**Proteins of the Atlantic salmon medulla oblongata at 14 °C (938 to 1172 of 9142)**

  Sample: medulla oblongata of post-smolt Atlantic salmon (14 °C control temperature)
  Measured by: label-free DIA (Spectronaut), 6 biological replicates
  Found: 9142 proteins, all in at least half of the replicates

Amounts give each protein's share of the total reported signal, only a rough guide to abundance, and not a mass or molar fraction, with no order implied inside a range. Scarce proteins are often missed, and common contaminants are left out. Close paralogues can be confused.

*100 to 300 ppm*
Symbol	Description
LOC100380751	Tenascin isoform X1
LOC106561246	DnaJ homolog subfamily A member 2-like
LOC106571950	Glycerol-3-phosphate dehydrogenase
LOC106603853	Heat shock 70 kDa protein 4-like
SAR1A	GTP-binding protein SAR1a

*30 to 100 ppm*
Gene	Name
ABHDA	Abhydrolase domain-containing protein 10, mitochondrial
acad9	Acyl-CoA dehydrogenase family member 9, mitochondrial
acadl	Long-chain specific acyl-CoA dehydrogenase, mitochondrial
acsl1	Long-chain-fatty-acid--CoA ligase
actb	Actin, cytoplasmic 1
apex1	DNA-(apurinic or apyrimidinic site) endonuclease
atad3	ATPase family AAA domain-containing protein 3 isoform X1
CD99	CD99 antigen
CHCH3	Coiled-coil-helix-coiled-coil-helix domain-containing protein 3, mitochondrial
chdh	Choline dehydrogenase
CHM1B	Charged multivesicular body protein 1b
clasp2	CLIP-associating protein 2 isoform X1
CN37	2',3'-cyclic-nucleotide 3'-phosphodiesterase
cox4i1	Cytochrome c oxidase subunit 4
COX5B	Cytochrome c oxidase subunit 5B, mitochondrial
CPNS1	Calpain small subunit 1
crabp	Cellular retinoic acid-binding protein 1-like protein
CRIP2	Cysteine-rich protein 2
ctnna2	Catenin alpha-2 isoform X1
ctsd	Cathepsin D
DHSO	Sorbitol dehydrogenase
echs1	Enoyl Coenzyme A hydratase short chain 1 mitochondrial
EF1A1	Elongation factor 1-alpha
EFHD2	EF-hand domain-containing protein D2
ETBR2	Endothelin B receptor-like protein 2
GMDS	GDP-mannose 4,6-dehydratase
GNPI	Glucosamine-6-phosphate isomerase
HIBCH	3-hydroxyisobutyryl-CoA hydrolase
HMGB3	High mobility group protein B3
hsd17b4	Peroxisomal multifunctional enzyme type 2
hsdl1	Inactive hydroxysteroid dehydrogenase-like protein 1
iars	isoleucine--tRNA ligase
IF2G	protein-synthesizing GTPase
LOC100136539	Glycerol-3-phosphate dehydrogenase
LOC100194679	26S proteasome non-ATPase regulatory subunit 4
LOC100194712	2-oxoisovalerate dehydrogenase subunit beta, mitochondrial
LOC100194734	Glutathione peroxidase
LOC100286620	DmX-like protein 2
LOC100380663	Myosin-11 isoform X1
LOC106560280	Uncharacterized protein isoform X1
LOC106560914	Septin
LOC106560993	Transporter
LOC106561176	Retinol dehydrogenase 12-like
LOC106561367	NADH dehydrogenase [ubiquinone] 1 alpha subcomplex subunit 9, mitochondrial-like
LOC106561410	Tubulin alpha chain
LOC106561786	Guanine nucleotide-binding protein subunit beta-5
LOC106562343	Xaa-Pro dipeptidase-like
LOC106562910	Endothelin-converting enzyme 2-like isoform X1
LOC106563647	Transcriptional activator protein Pur-alpha-like
LOC106563679	Wiskott-Aldrich syndrome protein family member
LOC106563750	Reticulon
LOC106564156	Peptidyl-prolyl cis-trans isomerase
LOC106564698	AP2-associated protein kinase 1-like isoform X1
LOC106564742	Annexin
LOC106564790	Son of sevenless homolog 1-like isoform X1
LOC106564818	GDP-L-fucose synthase
LOC106564925	Neuronal pentraxin-1-like
LOC106565020	Guanine nucleotide-binding protein G(Z) subunit alpha-like
LOC106565230	Eukaryotic translation initiation factor 4B-like isoform X1
LOC106566037	Potassium voltage-gated channel subfamily A member 2
LOC106566142	Dynactin subunit 2-like
LOC106566255	Pyruvate dehydrogenase E1 component subunit beta
LOC106566707	Poly(RC)-binding protein 2-like isoform X1
LOC106566779	Monoglyceride lipase-like isoform X1
LOC106567176	Citrate synthase
LOC106567497	Heat shock 70 kDa protein 4-like
LOC106567969	Clathrin heavy chain
LOC106568058	Nucleolysin TIA-1 isoform p40-like isoform X3
LOC106568347	Heterogeneous nuclear ribonucleoprotein K
LOC106568457	Alpha-synuclein-like isoform X1
LOC106568752	ATP-dependent RNA helicase
LOC106568830	ATP-dependent 6-phosphofructokinase
LOC106569088	Transporter
LOC106569204	Microtubule-associated protein
LOC106569219	Contactin-associated protein-like 2 isoform X1
LOC106569240	calcium/calmodulin-dependent protein kinase
LOC106569576	Eukaryotic translation initiation factor 3 subunit F
LOC106569969	Flotillin
LOC106570008	Epsin-1-like isoform X1
LOC106570028	60S ribosomal protein L11
LOC106570185	Synaptic vesicle glycoprotein 2A-like
LOC106570219	KH domain-containing, RNA-binding, signal transduction-associated protein 3-like isoform X1
LOC106570297	Asparagine synthetase [glutamine-hydrolyzing]
LOC106571596	Saccharopine dehydrogenase-like oxidoreductase
LOC106571688	Protein sel-1 homolog 1-like isoform X1
LOC106571859	Solute carrier family 12 member 5-like isoform X1
LOC106572081	Protein NDRG3-like isoform X1
LOC106572157	WD repeat-containing protein 7-like
LOC106572199	Thioredoxin-like protein 1 isoform X1
LOC106572676	ADP-ribosylation factor
LOC106572968	Ubiquitin-like modifier-activating enzyme 1
LOC106572979	60S acidic ribosomal protein P2
LOC106573751	N-terminal EF-hand calcium-binding protein 2-like isoform X1
LOC106573976	GTP-binding protein Di-Ras1
LOC106574090	Dynamin-like 120 kDa protein, mitochondrial
LOC106574403	Neuronal membrane glycoprotein M6-b-like isoform X1
LOC106575215	glutaminase
LOC106575442	Glycogenin-1-like isoform X1
LOC106576081	Glycylpeptide N-tetradecanoyltransferase
LOC106576932	Heat shock 70 kDa protein 12A-like isoform X1
LOC106576970	Elongation factor 1-alpha
LOC106577324	Actin-related protein 2-A-like isoform X1
LOC106577392	Ornithine aminotransferase
LOC106577561	Cell adhesion molecule 4-like isoform X1
LOC106578174	Tripartite motif-containing protein 2-like isoform X1
LOC106578447	NADH dehydrogenase [ubiquinone] 1 beta subcomplex subunit 4
LOC106578751	Platelet-activating factor acetylhydrolase IB subunit gamma-like isoform X1
LOC106578921	Alpha-synuclein-like isoform X1
LOC106578960	AMSH-like protease isoform X1
LOC106579831	Drebrin-like protein isoform X1
LOC106579955	Uncharacterized protein isoform X1
LOC106580419	Bacteriophage SPP1 adsorption protein YueB-like isoform X1
LOC106580435	Septin-2
LOC106580654	AP-2 complex subunit mu-B-like isoform X1
LOC106581329	von Willebrand factor A domain-containing protein 5A-like isoform X1
LOC106582286	Microtubule-associated protein
LOC106582302	Ras-related protein Ral-B-like
LOC106582605	Voltage-dependent calcium channel subunit alpha-2/delta-2-like
LOC106582975	60S ribosomal protein L22-like isoform X1
LOC106583258	NADH-cytochrome b5 reductase
LOC106583638	10-formyltetrahydrofolate dehydrogenase
LOC106584381	Vesicle-trafficking protein SEC22b-B-like isoform X1
LOC106584721	Sulfide:quinone oxidoreductase, mitochondrial-like
LOC106585030	Kinesin-like protein
LOC106585259	Ankyrin-1-like isoform X2
LOC106585469	Calcium-transporting ATPase
LOC106585546	Synapsin-1-like isoform X1
LOC106585612	Phytanoyl-CoA hydroxylase-interacting protein-like isoform X1
LOC106585996	threonine--tRNA ligase
LOC106586002	Anion exchange protein
LOC106586143	glutaminase
LOC106586175	Catalase
LOC106586352	Inactive phospholipase C-like protein 1
LOC106586637	Lysophosphatidic acid phosphatase type 6-like
LOC106587038	Solute carrier family 12 member 2-like isoform X1
LOC106588035	Tubulin polymerization-promoting protein family member 3-like
LOC106588296	Cytosolic non-specific dipeptidase-like
LOC106588412	Poliovirus receptor-like isoform X1
LOC106589296	26S proteasome non-ATPase regulatory subunit 11B
LOC106589443	Guanine nucleotide-binding protein subunit alpha-13-like
LOC106589546	Mitochondrial import receptor subunit TOM22 homolog
LOC106589992	Peptidyl-prolyl cis-trans isomerase
LOC106590334	Guanine nucleotide-binding protein G(Olf) subunit alpha isoform X1
LOC106591659	NADH dehydrogenase [ubiquinone] 1 beta subcomplex subunit 7
LOC106592521	Electrogenic sodium bicarbonate cotransporter 1-like
LOC106593905	Eukaryotic translation initiation factor 3 subunit B
LOC106594924	ubiquitinyl hydrolase 1
LOC106596057	NADH dehydrogenase [ubiquinone] 1 beta subcomplex subunit 8, mitochondrial
LOC106597294	Collagen alpha-1(VI) chain-like
LOC106598183	Arf-GAP domain and FG repeat-containing protein 1-like isoform X1
LOC106599847	Cyclin-dependent-like kinase 5
LOC106600599	Kinesin-like protein
LOC106600640	Rab11 family-interacting protein 1-like isoform X1
LOC106600879	Synaptogyrin
LOC106601016	2',3'-cyclic-nucleotide 3'-phosphodiesterase
LOC106602526	Choline transporter-like protein
LOC106602594	Clathrin light chain
LOC106603034	Serine/threonine-protein phosphatase
LOC106603483	Drebrin-like isoform X1
LOC106603641	Microtubule-associated protein RP/EB family member 3-like isoform X1
LOC106603950	14-3-3 protein gamma-1-like
LOC106604160	Dynactin subunit 4
LOC106604635	Choline transporter-like protein
LOC106605045	Clathrin coat assembly protein AP180-like isoform X1
LOC106605312	Nestin-like isoform X1
LOC106605326	Semaphorin-7A-like
LOC106605468	Tropomyosin alpha-3 chain-like isoform X2
LOC106605538	Cytosolic non-specific dipeptidase-like
LOC106605865	[tau protein] kinase
LOC106606037	Endoplasmic reticulum resident protein 44-like
LOC106606244	Ubiquitin carboxyl-terminal hydrolase
LOC106606510	Heat shock protein 75 kDa, mitochondrial-like
LOC106606585	TOM1-like protein 2
LOC106607023	Mucin-17-like isoform X1
LOC106608062	1-phosphatidylinositol 4,5-bisphosphate phosphodiesterase
LOC106608917	Calcium-transporting ATPase
LOC106609414	28 kDa heat- and acid-stable phosphoprotein-like isoform X1
LOC106609934	Catenin alpha-2-like
LOC106610366	S-methyl-5'-thioadenosine phosphorylase
LOC106611562	NADH dehydrogenase [ubiquinone] 1 alpha subcomplex subunit 1
LOC106612084	Neutral alpha-glucosidase AB-like isoform X1
LOC106612430	hexokinase
LOC106613004	Microtubule-associated protein 6 homolog isoform X1
LOC106613081	RNA-binding protein Musashi homolog 2-like isoform X1
LOC106613487	Profilin
LOC106613566	Nardilysin-like
LOC106613599	Thimet oligopeptidase-like
LOC106613698	Ras-related protein Rab-8A
lonp1	Lon protease homolog, mitochondrial
mat2b	Methionine adenosyltransferase 2 subunit beta
MGLL	Monoglyceride lipase
MLP3B	Microtubule-associated proteins 1A/1B light chain 3B
mut	Methylmalonyl-CoA mutase, mitochondrial
NDUA4	Cytochrome c oxidase subunit NDUFA4-like
NDUA6	NADH dehydrogenase [ubiquinone] 1 alpha subcomplex subunit 6
NDUS1	NADH-ubiquinone oxidoreductase 75 kDa subunit, mitochondrial
pam	Peptidyl-glycine alpha-amidating monooxygenase isoform X1
PHT4	4,5-dihydroxyphthalate dehydrogenase
plec	Plectin isoform X1
plxna1	Plexin-A1 isoform X1
pmm2	Phosphomannomutase
PPIB	Peptidyl-prolyl cis-trans isomerase
PRVA	Parvalbumin
PSD12	26S proteasome non-ATPase regulatory subunit 12
PSMD2	26S proteasome non-ATPase regulatory subunit 2
PUR9	Bifunctional purine biosynthesis protein ATIC
QCR6	Cytochrome b-c1 complex subunit 6, mitochondrial
QCR7	Cytochrome b-c1 complex subunit 7
RAB7A	Ras-related protein Rab-7a
RABP1	Cellular retinoic acid-binding protein 1
RBM4B	RNA-binding protein 4B
RL10A	Ribosomal protein
RS14	40S ribosomal protein S14
RS4	40S ribosomal protein S4
scamp5	Secretory carrier-associated membrane protein
shlb2	Endophilin-B1
SIAS	Sialic acid synthase
slc1a2	Amino acid transporter
snd1	Staphylococcal nuclease domain-containing protein
snx12	Sorting nexin-12 isoform X1
SOD1	Superoxide dismutase
stxbp5	Syntaxin-binding protein 5 isoform X1
SYUB	Beta-synuclein
TBCB	Tubulin-folding cofactor B
TEBP	Prostaglandin E synthase 3
tomm70a	Mitochondrial import receptor subunit TOM70
tpm1	Tropomyosin alpha-1 chain isoform X1
UFD1	Ubiquitin fusion degradation protein 1 homolog
VATE1	V-type proton ATPase subunit E 1-like
XPP1	Xaa-Pro aminopeptidase 1